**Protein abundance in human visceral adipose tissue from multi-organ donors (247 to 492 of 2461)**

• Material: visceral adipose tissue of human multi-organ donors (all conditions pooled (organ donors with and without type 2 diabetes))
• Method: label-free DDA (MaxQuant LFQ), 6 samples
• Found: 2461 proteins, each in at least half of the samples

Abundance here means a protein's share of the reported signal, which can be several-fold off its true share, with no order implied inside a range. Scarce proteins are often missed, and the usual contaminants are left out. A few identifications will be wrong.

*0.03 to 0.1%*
{"Gene": "A1BG", "Name": "Alpha-1B-glycoprotein"}
{"Gene": "ACAA2", "Name": "3-ketoacyl-CoA thiolase, mitochondrial"}
{"Gene": "ACAT1", "Name": "Acetyl-CoA acetyltransferase, mitochondrial"}
{"Gene": "ACO1", "Name": "Cytoplasmic aconitate hydratase"}
{"Gene": "ACOT2", "Name": "Acyl-coenzyme A thioesterase 2, mitochondrial"}
{"Gene": "ADIRF", "Name": "Adipogenesis regulatory factor"}
{"Gene": "AIFM1", "Name": "Apoptosis-inducing factor 1, mitochondrial"}
{"Gene": "ALDH4A1", "Name": "Delta-1-pyrroline-5-carboxylate dehydrogenase, mitochondrial"}
{"Gene": "ANXA11", "Name": "Annexin A11"}
{"Gene": "APMAP", "Name": "Adipocyte plasma membrane-associated protein"}
{"Gene": "ARF1/ARF3", "Name": "ADP-ribosylation factor 1"}
{"Gene": "ARHGAP1", "Name": "Rho GTPase-activating protein 1"}
{"Gene": "ARHGDIA", "Name": "Rho GDP-dissociation inhibitor 1"}
{"Gene": "ARHGDIB", "Name": "Rho GDP-dissociation inhibitor 2"}
{"Gene": "ARPC2", "Name": "Actin-related protein 2/3 complex subunit 2"}
{"Gene": "ASPH", "Name": "Aspartyl/asparaginyl beta-hydroxylase"}
{"Gene": "AZGP1", "Name": "Zinc-alpha-2-glycoprotein"}
{"Gene": "B2M", "Name": "Beta-2-microglobulin"}
{"Gene": "BCAP31", "Name": "B-cell receptor-associated protein 31"}
{"Gene": "CAND1", "Name": "Cullin-associated NEDD8-dissociated protein 1"}
{"Gene": "CAPZA1", "Name": "F-actin-capping protein subunit alpha-1"}
{"Gene": "CAPZB", "Name": "F-actin-capping protein subunit beta"}
{"Gene": "CAV2", "Name": "Caveolin-2"}
{"Gene": "CCT2", "Name": "T-complex protein 1 subunit beta"}
{"Gene": "CCT3", "Name": "T-complex protein 1 subunit gamma"}
{"Gene": "CCT6A", "Name": "T-complex protein 1 subunit zeta"}
{"Gene": "CCT8", "Name": "T-complex protein 1 subunit theta"}
{"Gene": "CLU", "Name": "Clusterin"}
{"Gene": "COL15A1", "Name": "Collagen alpha-1(XV) chain"}
{"Gene": "COL18A1", "Name": "Collagen alpha-1(XVIII) chain"}
{"Gene": "COX4I1", "Name": "Cytochrome c oxidase subunit 4 isoform 1, mitochondrial"}
{"Gene": "CPA3", "Name": "Mast cell carboxypeptidase A"}
{"Gene": "CTSB", "Name": "Cathepsin B"}
{"Gene": "DBI", "Name": "Acyl-CoA-binding protein"}
{"Gene": "DECR1", "Name": "2,4-dienoyl-CoA reductase [(3E)-enoyl-CoA-producing], mitochondrial"}
{"Gene": "DLD", "Name": "Dihydrolipoyl dehydrogenase, mitochondrial"}
{"Gene": "DPYSL3", "Name": "Dihydropyrimidinase-related protein 3"}
{"Gene": "DSTN", "Name": "Destrin"}
{"Gene": "ECHS1", "Name": "Enoyl-CoA hydratase, mitochondrial"}
{"Gene": "EHD1", "Name": "EH domain-containing protein 1"}
{"Gene": "EIF5A/EIF5AL1", "Name": "Eukaryotic translation initiation factor 5A-1"}
{"Gene": "ESD", "Name": "S-formylglutathione hydrolase"}
{"Gene": "ETFA", "Name": "Electron transfer flavoprotein subunit alpha, mitochondrial"}
{"Gene": "FERMT2", "Name": "Fermitin family homolog 2"}
{"Gene": "GBE1", "Name": "1,4-alpha-glucan-branching enzyme"}
{"Gene": "GLUD1/GLUD2", "Name": "Glutamate dehydrogenase 1, mitochondrial"}
{"Gene": "HNRNPA1/HNRNPA1L2", "Name": "Heterogeneous nuclear ribonucleoprotein A1"}
{"Gene": "HRG", "Name": "Histidine-rich glycoprotein"}
{"Gene": "HSPA9", "Name": "Stress-70 protein, mitochondrial"}
{"Gene": "IDH2", "Name": "Isocitrate dehydrogenase [NADP], mitochondrial"}
{"Gene": "IGHM", "Name": "Immunoglobulin heavy constant mu"}
{"Gene": "ILK", "Name": "Scaffold protein ILK"}
{"Gene": "ITGA7", "Name": "Integrin alpha-7"}
{"Gene": "ITIH4", "Name": "Inter-alpha-trypsin inhibitor heavy chain H4"}
{"Gene": "ITIH5", "Name": "Inter-alpha-trypsin inhibitor heavy chain H5"}
{"Gene": "KNG1", "Name": "Kininogen-1"}
{"Gene": "KPNB1", "Name": "Importin subunit beta-1"}
{"Gene": "LAMA5", "Name": "Laminin subunit alpha-5"}
{"Gene": "LAP3", "Name": "Cytosol aminopeptidase"}
{"Gene": "LMNB2", "Name": "Lamin-B2"}
{"Gene": "LPP", "Name": "Lipoma-preferred partner"}
{"Gene": "MAOB", "Name": "Amine oxidase [flavin-containing] B"}
{"Gene": "MB", "Name": "Myoglobin"}
{"Gene": "MGLL", "Name": "Monoglyceride lipase"}
{"Gene": "MGST1", "Name": "Microsomal glutathione S-transferase 1"}
{"Gene": "MGST3", "Name": "Glutathione S-transferase 3, mitochondrial"}
{"Gene": "MVP", "Name": "Major vault protein"}
{"Gene": "MYH7", "Name": "Myosin-7"}
{"Gene": "MYOF", "Name": "Myoferlin"}
{"Gene": "NPM1", "Name": "Nucleophosmin"}
{"Gene": "NQO1", "Name": "NAD(P)H dehydrogenase [quinone] 1"}
{"Gene": "PALLD", "Name": "Palladin"}
{"Gene": "PARVA", "Name": "Alpha-parvin"}
{"Gene": "PDIA4", "Name": "Protein disulfide-isomerase A4"}
{"Gene": "PGM1", "Name": "Phosphoglucomutase-1"}
{"Gene": "PGM5", "Name": "Phosphoglucomutase-like protein 5"}
{"Gene": "PHGDH", "Name": "D-3-phosphoglycerate dehydrogenase"}
{"Gene": "PPP2R1A", "Name": "Serine/threonine-protein phosphatase 2A 65 kDa regulatory subunit A alpha isoform"}
{"Gene": "PRDX4", "Name": "Peroxiredoxin-4"}
{"Gene": "PRKAR2B", "Name": "cAMP-dependent protein kinase type II-beta regulatory subunit"}
{"Gene": "PYGL", "Name": "Glycogen phosphorylase, liver form"}
{"Gene": "RETSAT", "Name": "All-trans-retinol 13,14-reductase"}
{"Gene": "RNH1", "Name": "Ribonuclease inhibitor"}
{"Gene": "RPLP2", "Name": "Large ribosomal subunit protein P2"}
{"Gene": "RPS4X/RPS4Y1", "Name": "Small ribosomal subunit protein eS4, X isoform"}
{"Gene": "RTN3", "Name": "Reticulon-3"}
{"Gene": "S100B", "Name": "Protein S100-B"}
{"Gene": "SAMHD1", "Name": "Deoxynucleoside triphosphate triphosphohydrolase SAMHD1"}
{"Gene": "SDHA", "Name": "Succinate dehydrogenase [ubiquinone] flavoprotein subunit, mitochondrial"}
{"Gene": "SEPTIN11", "Name": "Septin-11"}
{"Gene": "SERPINC1", "Name": "Antithrombin-III"}
{"Gene": "SERPINF1", "Name": "Pigment epithelium-derived factor"}
{"Gene": "SERPING1", "Name": "Plasma protease C1 inhibitor"}
{"Gene": "SLC25A1", "Name": "Tricarboxylate transport protein, mitochondrial"}
{"Gene": "SLC4A1", "Name": "Band 3 anion transport protein"}
{"Gene": "SORBS1", "Name": "Sorbin and SH3 domain-containing protein 1"}
{"Gene": "STIP1", "Name": "Stress-induced-phosphoprotein 1"}
{"Gene": "TAGLN2", "Name": "Transgelin-2"}
{"Gene": "TGM2", "Name": "Protein-glutamine gamma-glutamyltransferase 2"}
{"Gene": "TMEM43", "Name": "Transmembrane protein 43"}
{"Gene": "TNXB", "Name": "Tenascin-X"}
{"Gene": "TUBB", "Name": "Tubulin beta chain"}
{"Gene": "TUFM", "Name": "Elongation factor Tu, mitochondrial"}
{"Gene": "TXN", "Name": "Thioredoxin"}
{"Gene": "UBA1", "Name": "Ubiquitin-like modifier-activating enzyme 1"}
{"Gene": "UTRN", "Name": "Utrophin"}
{"Gene": "VDAC2", "Name": "Non-selective voltage-gated ion channel VDAC2"}
{"Gene": "VPS35", "Name": "Vacuolar protein sorting-associated protein 35"}
{"Gene": "VTN", "Name": "Vitronectin"}
{"Gene": "WARS1", "Name": "Tryptophan--tRNA ligase, cytoplasmic"}
{"Gene": "XRCC5", "Name": "X-ray repair cross-complementing protein 5"}
{"Gene": "YWHAB", "Name": "14-3-3 protein beta/alpha"}

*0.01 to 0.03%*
{"Gene": "ABHD14B", "Protein": "Putative protein-lysine deacylase ABHD14B"}
{"Gene": "ACADS", "Protein": "Short-chain specific acyl-CoA dehydrogenase, mitochondrial"}
{"Gene": "ACTR1A", "Protein": "Alpha-centractin"}
{"Gene": "ACTR3", "Protein": "Actin-related protein 3"}
{"Gene": "AGT", "Protein": "Angiotensinogen"}
{"Gene": "AHCY", "Protein": "Adenosylhomocysteinase"}
{"Gene": "ALDH1B1", "Protein": "Aldehyde dehydrogenase X, mitochondrial"}
{"Gene": "ALDH6A1", "Protein": "Methylmalonate-semialdehyde/malonate-semialdehyde dehydrogenase [acylating], mitochondrial"}
{"Gene": "AMBP", "Protein": "Protein AMBP"}
{"Gene": "ANXA4", "Protein": "Annexin A4"}
{"Gene": "ANXA7", "Protein": "Annexin A7"}
{"Gene": "AP1B1", "Protein": "AP-1 complex subunit beta-1"}
{"Gene": "AP2A2", "Protein": "AP-2 complex subunit alpha-2"}
{"Gene": "APOA2", "Protein": "Apolipoprotein A-II"}
{"Gene": "APOC3", "Protein": "Apolipoprotein C-III"}
{"Gene": "APOD", "Protein": "Apolipoprotein D"}
{"Gene": "APOH", "Protein": "Beta-2-glycoprotein 1"}
{"Gene": "ASS1", "Protein": "Argininosuccinate synthase"}
{"Gene": "ATP1A1", "Protein": "Sodium/potassium-transporting ATPase subunit alpha-1"}
{"Gene": "ATP2A2", "Protein": "Sarcoplasmic/endoplasmic reticulum calcium ATPase 2"}
{"Gene": "ATP2B4", "Protein": "Plasma membrane calcium-transporting ATPase 4"}
{"Gene": "ATP5F1C", "Protein": "ATP synthase F(1) complex subunit gamma, mitochondrial"}
{"Gene": "ATP5PB", "Protein": "ATP synthase peripheral stalk subunit b, mitochondrial"}
{"Gene": "BSG", "Protein": "Basigin"}
{"Gene": "CALU", "Protein": "Calumenin"}
{"Gene": "CAPN2", "Protein": "Calpain-2 catalytic subunit"}
{"Gene": "CAPZA2", "Protein": "F-actin-capping protein subunit alpha-2"}
{"Gene": "CBR1", "Protein": "Carbonyl reductase [NADPH] 1"}
{"Gene": "CCT4", "Protein": "T-complex protein 1 subunit delta"}
{"Gene": "CD151", "Protein": "CD151 antigen"}
{"Gene": "CDC42", "Protein": "Cell division control protein 42 homolog"}
{"Gene": "CLIC1", "Protein": "Chloride intracellular channel protein 1"}
{"Gene": "CLIC4", "Protein": "Chloride intracellular channel protein 4"}
{"Gene": "CNDP2", "Protein": "Cytosolic non-specific dipeptidase"}
{"Gene": "COL3A1", "Protein": "Collagen alpha-1(III) chain"}
{"Gene": "COL4A2", "Protein": "Collagen alpha-2(IV) chain"}
{"Gene": "COPA", "Protein": "Coatomer subunit alpha"}
{"Gene": "COPB1", "Protein": "Coatomer subunit beta"}
{"Gene": "CORO1C", "Protein": "Coronin-1C"}
{"Gene": "COX5A", "Protein": "Cytochrome c oxidase subunit 5A, mitochondrial"}
{"Gene": "CRIP1", "Protein": "Cysteine-rich protein 1"}
{"Gene": "CRYZ", "Protein": "Quinone oxidoreductase"}
{"Gene": "CTSD", "Protein": "Cathepsin D"}
{"Gene": "DDAH2", "Protein": "Putative hydrolase DDAH2"}
{"Gene": "DDT/DDTL", "Protein": "D-dopachrome decarboxylase"}
{"Gene": "DMD", "Protein": "Dystrophin"}
{"Gene": "DYNLL2/DYNLL1", "Protein": "Dynein light chain 2, cytoplasmic"}
{"Gene": "ECH1", "Protein": "Delta(3,5)-Delta(2,4)-dienoyl-CoA isomerase, mitochondrial"}
{"Gene": "EEF1D", "Protein": "Elongation factor 1-delta"}
{"Gene": "EEF1G", "Protein": "Elongation factor 1-gamma"}
{"Gene": "EIF4A2", "Protein": "Eukaryotic initiation factor 4A-II"}
{"Gene": "ERAP1", "Protein": "Endoplasmic reticulum aminopeptidase 1"}
{"Gene": "ETFDH", "Protein": "Electron transfer flavoprotein-ubiquinone oxidoreductase, mitochondrial"}
{"Gene": "FAH", "Protein": "Fumarylacetoacetase"}
{"Gene": "FBLN1", "Protein": "Fibulin-1"}
{"Gene": "FH", "Protein": "Fumarate hydratase, mitochondrial"}
{"Gene": "FSCN1", "Protein": "Fascin"}
{"Gene": "G6PD", "Protein": "Glucose-6-phosphate 1-dehydrogenase"}
{"Gene": "GATD3", "Protein": "Glutamine amidotransferase-like class 1 domain-containing protein 3, mitochondrial"}
{"Gene": "GLO1", "Protein": "Lactoylglutathione lyase"}
{"Gene": "GNB2", "Protein": "Guanine nucleotide-binding protein G(I)/G(S)/G(T) subunit beta-2"}
{"Gene": "GPAM", "Protein": "Glycerol-3-phosphate acyltransferase 1, mitochondrial"}
{"Gene": "GSTP1", "Protein": "Glutathione S-transferase P"}
{"Gene": "HIBCH", "Protein": "3-hydroxyisobutyryl-CoA hydrolase, mitochondrial"}
{"Gene": "HINT1", "Protein": "Adenosine 5'-monophosphoramidase HINT1"}
{"Gene": "HMGB1/HMGB1P1", "Protein": "High mobility group protein B1"}
{"Gene": "HNRNPH1", "Protein": "Heterogeneous nuclear ribonucleoprotein H"}
{"Gene": "HNRNPU", "Protein": "Heterogeneous nuclear ribonucleoprotein U"}
{"Gene": "HSPA12A", "Protein": "Heat shock 70 kDa protein 12A"}
{"Gene": "IGLC3/IGLC2/IGLC6", "Protein": "Immunoglobulin lambda constant 3"}
{"Gene": "ITGA1", "Protein": "Integrin alpha-1"}
{"Gene": "ITIH1", "Protein": "Inter-alpha-trypsin inhibitor heavy chain H1"}
{"Gene": "LASP1", "Protein": "LIM and SH3 domain protein 1"}
{"Gene": "LRPPRC", "Protein": "Leucine-rich PPR motif-containing protein, mitochondrial"}
{"Gene": "LTA4H", "Protein": "Leukotriene A-4 hydrolase"}
{"Gene": "MAP4", "Protein": "Microtubule-associated protein"}
{"Gene": "MIF", "Protein": "Macrophage migration inhibitory factor"}
{"Gene": "MRC1", "Protein": "Macrophage mannose receptor 1"}
{"Gene": "MTCH2", "Protein": "Mitochondrial carrier homolog 2"}
{"Gene": "MTHFD1", "Protein": "C-1-tetrahydrofolate synthase, cytoplasmic"}
{"Gene": "NAMPT", "Protein": "Nicotinamide phosphoribosyltransferase"}
{"Gene": "NNT", "Protein": "NAD(P) transhydrogenase, mitochondrial"}
{"Gene": "NPEPPS", "Protein": "Puromycin-sensitive aminopeptidase"}
{"Gene": "PDCD6IP", "Protein": "Programmed cell death 6-interacting protein"}
{"Gene": "PDIA6", "Protein": "Protein disulfide-isomerase A6"}
{"Gene": "PDLIM3", "Protein": "PDZ and LIM domain protein 3"}
{"Gene": "PDLIM7", "Protein": "PDZ and LIM domain protein 7"}
{"Gene": "PFKL", "Protein": "ATP-dependent 6-phosphofructokinase, liver type"}
{"Gene": "PGRMC1", "Protein": "Membrane-associated progesterone receptor component 1"}
{"Gene": "PGRMC2", "Protein": "Membrane-associated progesterone receptor component 2"}
{"Gene": "PHB1", "Protein": "Prohibitin 1"}
{"Gene": "PLS3", "Protein": "Plastin-3"}
{"Gene": "POR", "Protein": "NADPH--cytochrome P450 reductase"}
{"Gene": "POSTN", "Protein": "Periostin"}
{"Gene": "PPA1", "Protein": "Inorganic pyrophosphatase"}
{"Gene": "PPIB", "Protein": "Peptidyl-prolyl cis-trans isomerase B"}
{"Gene": "PRKACA", "Protein": "cAMP-dependent protein kinase catalytic subunit alpha"}
{"Gene": "PSMA5", "Protein": "Proteasome subunit alpha type-5"}
{"Gene": "PSMD2", "Protein": "26S proteasome non-ATPase regulatory subunit 2"}
{"Gene": "PSME1", "Protein": "Proteasome activator complex subunit 1"}
{"Gene": "PTBP1", "Protein": "Polypyrimidine tract-binding protein 1"}
{"Gene": "RAB11B/RAB11A", "Protein": "Ras-related protein Rab-11B"}
{"Gene": "RAB1A", "Protein": "Ras-related protein Rab-1A"}
{"Gene": "RCN1", "Protein": "Reticulocalbin-1"}
{"Gene": "RPL10A", "Protein": "Large ribosomal subunit protein uL1"}
{"Gene": "RPL3", "Protein": "Large ribosomal subunit protein uL3"}
{"Gene": "RPLP0/RPLP0P6", "Protein": "Large ribosomal subunit protein uL10"}
{"Gene": "RPN2", "Protein": "Dolichyl-diphosphooligosaccharide--protein glycosyltransferase subunit 2"}
{"Gene": "RPS20", "Protein": "Small ribosomal subunit protein uS10"}
{"Gene": "RPS3A", "Protein": "Small ribosomal subunit protein eS1"}
{"Gene": "RRBP1", "Protein": "Ribosome-binding protein 1"}
{"Gene": "S100A1", "Protein": "Protein S100-A1"}
{"Gene": "SAR1A", "Protein": "Small COPII coat GTPase SAR1A"}
{"Gene": "SEPTIN2", "Protein": "Septin-2"}
{"Gene": "SEPTIN7", "Protein": "Septin-7"}
{"Gene": "SERPINB1", "Protein": "Leukocyte elastase inhibitor"}
{"Gene": "SERPIND1", "Protein": "Heparin cofactor 2"}
{"Gene": "SERPINF2", "Protein": "Alpha-2-antiplasmin"}
{"Gene": "SH3BGRL", "Protein": "Adapter SH3BGRL"}
{"Gene": "SLC25A3", "Protein": "Solute carrier family 25 member 3"}
{"Gene": "SPTA1", "Protein": "Spectrin alpha chain, erythrocytic 1"}
{"Gene": "STOM", "Protein": "Stomatin"}
{"Gene": "TALDO1", "Protein": "Transaldolase"}
{"Gene": "TCP1", "Protein": "T-complex protein 1 subunit alpha"}
{"Gene": "TECR", "Protein": "Very-long-chain enoyl-CoA reductase"}
{"Gene": "TGFBI", "Protein": "Transforming growth factor-beta-induced protein ig-h3"}
{"Gene": "TMSB10", "Protein": "Thymosin beta-10"}
{"Gene": "TPT1", "Protein": "Translationally-controlled tumor protein"}
{"Gene": "TUBB6", "Protein": "Tubulin beta-6 chain"}
{"Gene": "TYMP", "Protein": "Thymidine phosphorylase"}
{"Gene": "UCHL1", "Protein": "Ubiquitin carboxyl-terminal hydrolase isozyme L1"}
{"Gene": "VDAC1", "Protein": "Non-selective voltage-gated ion channel VDAC1"}
{"Gene": "XRCC6", "Protein": "X-ray repair cross-complementing protein 6"}
{"Gene": "YWHAQ", "Protein": "14-3-3 protein theta"}